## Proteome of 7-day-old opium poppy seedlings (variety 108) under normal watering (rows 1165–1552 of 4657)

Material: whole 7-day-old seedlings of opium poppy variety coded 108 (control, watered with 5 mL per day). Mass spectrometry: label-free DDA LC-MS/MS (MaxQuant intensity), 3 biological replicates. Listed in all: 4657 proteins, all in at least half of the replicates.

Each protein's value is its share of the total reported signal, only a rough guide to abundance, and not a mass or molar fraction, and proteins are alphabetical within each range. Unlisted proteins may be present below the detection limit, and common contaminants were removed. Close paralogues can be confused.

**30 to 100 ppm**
  C5167_000186 MlaD domain-containing protein
  C5167_000215 ADF-H domain-containing protein
  C5167_000276 GST N-terminal domain-containing protein
  C5167_000498 Protein transport protein Sec61 subunit beta
  C5167_000570 Tetraspanin
  C5167_000738 GST N-terminal domain-containing protein
  C5167_000765 Complex III subunit 9
  C5167_000775 Acetohydroxy-acid synthase small subunit
  C5167_000895 AP-2 complex subunit alpha
  C5167_000928 Phosphopyruvate hydratase
  C5167_000948 C2H2-type domain-containing protein
  C5167_001113 Bulb-type lectin domain-containing protein
  C5167_001136 ArsA_ATPase domain-containing protein
  C5167_001152 Adenosine kinase
  C5167_001329 Carboxypeptidase
  C5167_001331 Carboxypeptidase
  C5167_001384 Rieske domain-containing protein
  C5167_001646 POTRA domain-containing protein
  C5167_001660 Methyltransferase
  C5167_001804 Sacchrp_dh_NADP domain-containing protein
  C5167_001936 Asparagine--tRNA ligase
  C5167_002082 Valyl-tRNA synthetase
  C5167_002127 eIF2B_5 domain-containing protein
  C5167_002213 tRNA-binding domain-containing protein
  C5167_002279 Lipase_3 domain-containing protein
  C5167_002291 E1 ubiquitin-activating enzyme
  C5167_002358 Lipoyl-binding domain-containing protein
  C5167_002408 Protein TIC110, chloroplastic
  C5167_002450 Peptidase M50 domain-containing protein
  C5167_002579 Uncharacterized protein
  C5167_002581 Aldo_ket_red domain-containing protein
  C5167_002693 Sucrose-phosphate phosphatase
  C5167_002793 Succinate-semialdehyde dehydrogenase
  C5167_002886 Histone H2A
  C5167_003064 Dihydrolipoamide acetyltransferase component of pyruvate dehydrogenase complex
  C5167_003157 Beta-glucosidase
  C5167_003375 Uncharacterized protein
  C5167_003407 Dirigent protein
  C5167_003411 SOUL heme-binding protein
  C5167_004431 HATPase_c domain-containing protein
  C5167_004544 PlsC domain-containing protein
  C5167_004620 DNA helicase
  C5167_004670 Glucan endo-1,3-beta-D-glucosidase
  C5167_004783 Malic enzyme
  C5167_005022 4-hydroxy-tetrahydrodipicolinate synthase
  C5167_005114 Gal_mutarotas_2 domain-containing protein
  C5167_005140 Uncharacterized protein
  C5167_005154 Formylglycinamide ribonucleotide amidotransferase
  C5167_005335 Gnk2-homologous domain-containing protein
  C5167_005420 FAD-binding FR-type domain-containing protein
  C5167_005501 Thaumatin-like protein
  C5167_005519 Bet_v_1 domain-containing protein
  C5167_005711 Peptidase S49 domain-containing protein
  C5167_005853 Nodulin-related protein 1
  C5167_005994 Aldedh domain-containing protein
  C5167_006291 Peroxisomal membrane protein 11C
  C5167_006368 Aldo_ket_red domain-containing protein
  C5167_006443 Protein kinase domain-containing protein
  C5167_006768 DEK_C domain-containing protein
  C5167_006811 U2A'/phosphoprotein 32 family A C-terminal domain-containing protein
  C5167_007188 Uncharacterized protein
  C5167_007203 Carboxypeptidase
  C5167_008012 PKS_ER domain-containing protein
  C5167_008161 Haloacid dehalogenase-like hydrolase domain-containing protein
  C5167_008214 Usp domain-containing protein
  C5167_008274 Senescence domain-containing protein
  C5167_008329 Peptidylprolyl isomerase
  C5167_008342 Membrane-anchored ubiquitin-fold protein
  C5167_008405 Amino_oxidase domain-containing protein
  C5167_008422 Uncharacterized protein
  C5167_008480 Ras-related protein Rab7
  C5167_008483 ATP synthase 24 kDa subunit, mitochondrial
  C5167_008494 Polyadenylate-binding protein
  C5167_008515 S-adenosylmethionine transporter
  C5167_008949 Apoptosis inhibitor 5
  C5167_008995 Small ribosomal subunit protein bS20c
  C5167_009131 Complex1_30kDa domain-containing protein
  C5167_009238 Uncharacterized protein
  C5167_009242 Uncharacterized protein
  C5167_009424 UBX domain-containing protein
  C5167_009549 Chlorophyll a-b binding protein, chloroplastic
  C5167_010056 Aminotran_1_2 domain-containing protein
  C5167_010097 4Fe-4S ferredoxin-type domain-containing protein
  C5167_010132 Uncharacterized protein
  C5167_010137 Glucose-1-phosphate adenylyltransferase
  C5167_010167 J domain-containing protein
  C5167_010388 Uncharacterized protein
  C5167_010397 VWFA domain-containing protein
  C5167_010407 DHQ_synthase domain-containing protein
  C5167_010792 Glutathione transferase
  C5167_010794 Allene oxide synthase
  C5167_010795 Thioredoxin domain-containing protein
  C5167_010926 Peptidylprolyl isomerase
  C5167_010936 Peptidase_S9 domain-containing protein
  C5167_010951 RRM domain-containing protein
  C5167_011013 40S ribosomal protein S16
  C5167_011096 Uncharacterized protein
  C5167_011097 DUF1995 domain-containing protein
  C5167_011163 Heme-binding protein 2
  C5167_011473 HIT domain-containing protein
  C5167_011902 Small nuclear ribonucleoprotein Sm D2
  C5167_012224 Cupin type-1 domain-containing protein
  C5167_012355 BAG domain-containing protein
  C5167_012367 SEC7 domain-containing protein
  C5167_012450 Protein kinase domain-containing protein
  C5167_012493 Structural maintenance of chromosomes protein
  C5167_012640 DXP_reductoisom domain-containing protein
  C5167_012701 MPN domain-containing protein
  C5167_012716 Uncharacterized protein
  C5167_012846 Tetraspanin
  C5167_013087 Aminotran_1_2 domain-containing protein
  C5167_013093 Nitrate reductase
  C5167_013128 Translation factor GUF1 homolog, mitochondrial
  C5167_013185 Uncharacterized protein
  C5167_013265 PEROXIDASE_4 domain-containing protein
  C5167_013313 Uncharacterized protein
  C5167_013354 AMP-binding domain-containing protein
  C5167_013414 Elongation factor 1-gamma
  C5167_013424 Adenylate kinase
  C5167_013448 Protein kinase domain-containing protein
  C5167_013505 K Homology domain-containing protein
  C5167_013534 Adenine phosphoribosyltransferase
  C5167_013557 Uncharacterized protein
  C5167_013732 SCP2 domain-containing protein
  C5167_013783 Cyclase family protein
  C5167_013845 Vacuolar proton pump subunit B
  C5167_013987 Phospholipase A-2-activating protein
  C5167_014225 Pyruvate, phosphate dikinase
  C5167_014299 40S ribosomal protein S16
  C5167_014508 argininosuccinate lyase
  C5167_014576 Uncharacterized protein
  C5167_014627 Uncharacterized protein
  C5167_014921 Polyketide_cyc domain-containing protein
  C5167_015003 Pectin acetylesterase
  C5167_015036 Germin-like protein
  C5167_015148 CBM20 domain-containing protein
  C5167_015179 Rhodanese domain-containing protein
  C5167_015204 Ribosomal protein L32e
  C5167_015208 Cytochrome b5 heme-binding domain-containing protein
  C5167_015325 Eukaryotic translation initiation factor 3 30 kDa subunit
  C5167_015343 Polygalacturonase
  C5167_015613 Extensin_2 domain-containing protein
  C5167_015670 Glutathione transferase
  C5167_015854 Uncharacterized protein
  C5167_016990 AAA domain-containing protein
  C5167_017015 HMG box domain-containing protein
  C5167_017053 DUF89 domain-containing protein
  C5167_017132 Importin subunit alpha
  C5167_017139 Uncharacterized protein
  C5167_017185 Peroxiredoxin
  C5167_017241 Rubredoxin-like domain-containing protein
  C5167_017404 Pyruvate kinase
  C5167_017425 Glucose-6-phosphate 1-epimerase
  C5167_017470 4-diphosphocytidyl-2C-methyl-D-erythritol synthase
  C5167_017506 Lipase_GDSL domain-containing protein
  C5167_017558 30S ribosomal protein S15
  C5167_017575 Dihydrolipoamide acetyltransferase component of pyruvate dehydrogenase complex
  C5167_017600 Aldo_ket_red domain-containing protein
  C5167_017656 GFO_IDH_MocA domain-containing protein
  C5167_017699 TrmE-type G domain-containing protein
  C5167_018069 VOC domain-containing protein
  C5167_018221 Protein ROOT HAIR DEFECTIVE 3 homolog
  C5167_018367 K Homology domain-containing protein
  C5167_018425 Allene oxide synthase
  C5167_018503 Glutathione hydrolase
  C5167_018505 Uncharacterized protein
  C5167_018511 Acid phosphatase
  C5167_018566 Phosphotransferase
  C5167_018844 40S ribosomal protein S7
  C5167_018878 CTLH domain-containing protein
  C5167_018936 Fructose-bisphosphate aldolase
  C5167_018975 HATPase_c domain-containing protein
  C5167_018995 Uncharacterized protein
  C5167_019022 Fumarylacetoacetase
  C5167_019139 Histone H2A
  C5167_019144 Thioredoxin domain-containing protein
  C5167_019155 SUI1 domain-containing protein
  C5167_019407 Acyl-CoA dehydrogenase family member 11
  C5167_019443 Uncharacterized protein
  C5167_019495 Eukaryotic translation initiation factor 3 subunit C
  C5167_019535 PIFI-like Ig-like domain-containing protein
  C5167_019563 40S ribosomal protein S7
  C5167_019571 Abhydrolase_2 domain-containing protein
  C5167_020205 Transmembrane 9 superfamily member
  C5167_020208 WD_REPEATS_REGION domain-containing protein
  C5167_020215 ABC transporter domain-containing protein
  C5167_020326 Nop domain-containing protein
  C5167_020327 Uncharacterized protein
  C5167_020383 Leucyl-tRNA synthetase
  C5167_020406 HECT-type E3 ubiquitin transferase
  C5167_020427 D-fructose-1,6-bisphosphate 1-phosphohydrolase
  C5167_020473 Peptidyl-prolyl cis-trans isomerase
  C5167_020515 Coatomer subunit alpha
  C5167_020517 Uncharacterized protein
  C5167_020668 Imidazole glycerol phosphate synthase hisHF
  C5167_020763 Imidazoleglycerol-phosphate dehydratase
  C5167_020791 AMP-binding domain-containing protein
  C5167_020824 Pyrroline-5-carboxylate reductase
  C5167_020853 RRM domain-containing protein
  C5167_020887 Chromatin-remodeling complex ATPase
  C5167_020935 Rapid ALkalinization Factor
  C5167_021074 Rapid alkalinization factor 1
  C5167_021696 DUF538 domain-containing protein
  C5167_021711 Uncharacterized protein
  C5167_021973 J domain-containing protein
  C5167_022034 Translocon-associated protein subunit beta
  C5167_022050 Shikimate kinase
  C5167_022305 Pyruvate dehydrogenase E1 component subunit beta
  C5167_022438 Acetolactate synthase
  C5167_022920 Phosphatase PP2A regulatory subunit A/Splicing factor 3B subunit 1-like HEAT repeat domain-containing protein
  C5167_022968 Anion-transporting ATPase-like domain-containing protein
  C5167_023015 GST N-terminal domain-containing protein
  C5167_023057 Bet_v_1 domain-containing protein
  C5167_023095 WD_REPEATS_REGION domain-containing protein
  C5167_023309 Glycosyl transferase family 3 domain-containing protein
  C5167_023383 5-oxoprolinase
  C5167_023434 Oleosin
  C5167_023651 Carboxypeptidase
  C5167_023674 Aspartate aminotransferase
  C5167_023688 Adenylate kinase
  C5167_023793 L-ascorbate peroxidase
  C5167_023855 Protein transport protein SEC23
  C5167_024106 Uncharacterized protein
  C5167_024115 Uncharacterized protein
  C5167_024313 PAP_fibrillin domain-containing protein
  C5167_024329 Tr-type G domain-containing protein
  C5167_024571 RuvB-like helicase
  C5167_024856 LEA_2 domain-containing protein
  C5167_025051 S1 motif domain-containing protein
  C5167_025097 Importin N-terminal domain-containing protein
  C5167_025131 DUF538 domain-containing protein
  C5167_025168 Carboxypeptidase
  C5167_025242 Isocitrate lyase
  C5167_025577 MSP domain-containing protein
  C5167_025602 Dynamin GTPase
  C5167_025888 Lactamase_B domain-containing protein
  C5167_025893 Bet_v_1 domain-containing protein
  C5167_031401 CN hydrolase domain-containing protein
  C5167_031410 Phenylalanine ammonia-lyase
  C5167_031659 Germin-like protein
  C5167_031738 Plasma membrane ATPase
  C5167_031818 AMP-binding domain-containing protein
  C5167_031872 SGNH hydrolase-type esterase domain-containing protein
  C5167_031882 Peroxidase
  C5167_031990 VDE domain-containing protein
  C5167_032078 Inhibitor I9 domain-containing protein
  C5167_032300 AA_kinase domain-containing protein
  C5167_032378 Superoxide dismutase
  C5167_032396 Protein TRIGALACTOSYLDIACYLGLYCEROL 4, chloroplastic
  C5167_032500 RRM domain-containing protein
  C5167_032503 PKS_ER domain-containing protein
  C5167_032591 Inosine-5-monophosphate dehydrogenase
  C5167_032782 Methanethiol oxidase
  C5167_032916 Transmembrane 9 superfamily member
  C5167_032968 Aldedh domain-containing protein
  C5167_032998 Uncharacterized protein
  C5167_033024 Peroxidase
  C5167_033354 PALP domain-containing protein
  C5167_033355 Glutamate decarboxylase
  C5167_033369 Rubis-subs-bind domain-containing protein
  C5167_033414 RNA helicase
  C5167_033476 Phosphopyruvate hydratase
  C5167_034204 S4 RNA-binding domain-containing protein
  C5167_034299 Glutamine amidotransferase type-2 domain-containing protein
  C5167_034323 Glucose-6-phosphate 1-epimerase
  C5167_034537 Protein kinase domain-containing protein
  C5167_034610 Thioredoxin domain-containing protein
  C5167_034764 Shikimate dehydrogenase
  C5167_034812 RanBD1 domain-containing protein
  C5167_034833 Uncharacterized protein
  C5167_035026 Inositol-tetrakisphosphate 1-kinase
  C5167_035151 Acyl carrier protein
  C5167_035169 Uncharacterized protein
  C5167_035224 LRRNT_2 domain-containing protein
  C5167_035366 Alpha-1,4 glucan phosphorylase
  C5167_036327 Fe2OG dioxygenase domain-containing protein
  C5167_036421 Uncharacterized protein
  C5167_036597 CPSF_A domain-containing protein
  C5167_036618 Tr-type G domain-containing protein
  C5167_036666 Uncharacterized protein
  C5167_036700 RRM domain-containing protein
  C5167_036760 Aldose 1-epimerase
  C5167_036778 ribose-phosphate diphosphokinase
  C5167_036982 DUF1995 domain-containing protein
  C5167_037075 Alba domain-containing protein
  C5167_037091 Thioredoxin domain-containing protein
  C5167_037213 Cytochrome b
  C5167_037381 Uncharacterized protein
  C5167_037602 Dehydrin
  C5167_038119 WPP domain-containing protein
  C5167_038315 Protein kinase domain-containing protein
  C5167_038330 Prolyl-tRNA synthetase
  C5167_038349 Cytochrome P450
  C5167_038405 Plug_translocon domain-containing protein
  C5167_038547 GRAM domain-containing protein
  C5167_038569 Kinesin motor domain-containing protein
  C5167_038594 Protein TIC 22, chloroplastic
  C5167_038606 Protein DCL, chloroplastic
  C5167_038715 Outer envelope pore protein 21, chloroplastic
  C5167_039073 Threonyl-tRNA synthetase
  C5167_039117 DLH domain-containing protein
  C5167_039302 Thioredoxin domain-containing protein
  C5167_039491 Uncharacterized protein
  C5167_039538 Acyl-coenzyme A oxidase
  C5167_039572 Single-stranded DNA binding protein Ssb-like OB fold domain-containing protein
  C5167_039789 Plasma membrane-associated cation-binding protein 1
  C5167_039795 Ycf3-interacting protein 1, chloroplastic
  C5167_040303 Glutaredoxin-dependent peroxiredoxin
  C5167_040433 Glutathione peroxidase
  C5167_040506 2Fe-2S ferredoxin-type domain-containing protein
  C5167_040958 Uncharacterized protein
  C5167_040992 Peptidylprolyl isomerase
  C5167_041103 RRM domain-containing protein
  C5167_041123 Plastid lipid-associated protein/fibrillin conserved domain-containing protein
  C5167_042483 PHB domain-containing protein
  C5167_043106 F-box domain-containing protein
  C5167_043160 Lipase_GDSL domain-containing protein
  C5167_043182 Single-stranded DNA binding protein Ssb-like OB fold domain-containing protein
  C5167_043205 Phytocyanin domain-containing protein
  C5167_043235 Vesicle-fusing ATPase
  C5167_043331 RRM domain-containing protein
  C5167_043730 Signal recognition particle receptor subunit beta
  C5167_043902 PITH domain-containing protein
  C5167_044011 Proton gradient regulation 5
  C5167_044023 Pre-mRNA-processing factor 19
  C5167_044256 Phosphotransferase
  C5167_044314 Nitronate monooxygenase domain-containing protein
  C5167_044325 Malic enzyme
  C5167_044935 DUF7148 domain-containing protein
  C5167_045133 Glutaredoxin-dependent peroxiredoxin
  C5167_045359 Protein FATTY ACID EXPORT 3, chloroplastic
  C5167_045653 Ribosomal protein
  C5167_045711 Small nuclear ribonucleoprotein-associated protein
  C5167_045791 NAD(P)-bd_dom domain-containing protein
  C5167_045834 DUF642 domain-containing protein
  C5167_045863 Tr-type G domain-containing protein
  C5167_046039 DUF1082 domain-containing protein
  C5167_046185 Glutamate dehydrogenase
  C5167_046327 Glutaredoxin domain-containing protein
  C5167_046429 RuvB-like helicase
  C5167_046588 L-ascorbate peroxidase
  C5167_046696 Protein NPG1
  C5167_046701 C2 domain-containing protein
  C5167_046820 Dynamin-type G domain-containing protein
  C5167_047071 Uncharacterized protein
  C5167_047253 Acyl-CoA oxidase
  C5167_047359 Phenylalanyl-tRNA synthetase beta subunit
  C5167_047437 NADH dehydrogenase [ubiquinone] 1 alpha subcomplex subunit 6
  C5167_047446 HpcH_HpaI domain-containing protein
  C5167_047450 Protein kinase domain-containing protein
  C5167_047506 Importin N-terminal domain-containing protein
  C5167_047778 Carboxypeptidase
  C5167_047891 NAD(P)H-quinone oxidoreductase subunit N, chloroplastic
  C5167_047917 2-C-methyl-D-erythritol 2,4-cyclodiphosphate synthase
  C5167_048015 Glucose-6-phosphate 1-dehydrogenase
  C5167_048154 Pectate lyase
  C5167_048410 SRP54 domain-containing protein
  C5167_048434 UDP-glucose 4-epimerase
  C5167_048525 Alpha-L-fucosidase
  C5167_048549 C2 domain-containing protein
  C5167_048657 Pyr_redox_2 domain-containing protein
  C5167_048804 arginase
  C5167_048842 Uncharacterized protein
  C5167_048870 Amino_oxidase domain-containing protein
  C5167_048881 Ribosomal protein L3
  C5167_048923 CRAL-TRIO domain-containing protein
  C5167_049318 DUF4079 domain-containing protein
  C5167_049371 PHB domain-containing protein
  C5167_049463 PDZ domain-containing protein
  C5167_049509 CAAD domain-containing protein
  C5167_049587 Amidophosphoribosyltransferase
  C5167_049599 WEB family protein
  C5167_049694 Threonyl-tRNA synthetase
  C5167_049751 Histidine--tRNA ligase
  C5167_049753 Acetohydroxy-acid reductoisomerase
  C5167_049775 Histone H2A
  C5167_049835 PKS_ER domain-containing protein
  C5167_049897 Malate dehydrogenase
  C5167_049906 Acyl-coenzyme A oxidase
  C5167_050072 MI domain-containing protein
  C5167_050136 Nop domain-containing protein
  C5167_050501 RRM domain-containing protein
  C5167_050557 Enoyl-CoA hydratase
  C5167_050893 BURP domain-containing protein
  C5167_051002 Complex1_49kDa domain-containing protein
  C5167_051036 La protein 1
  GATA Glutamyl-tRNA(Gln) amidotransferase subunit A, chloroplastic/mitochondrial
  rpoA DNA-directed RNA polymerase subunit alpha